Title: COCH, Cochlin in Felis catus

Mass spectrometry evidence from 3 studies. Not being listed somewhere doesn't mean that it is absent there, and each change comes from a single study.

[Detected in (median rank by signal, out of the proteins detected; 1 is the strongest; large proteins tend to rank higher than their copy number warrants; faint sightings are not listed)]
connective tissue; #170 of 1800 (1 study)
urine; #120 of 200 (1 study)
oocytes; #2000 of 3200 (1 study)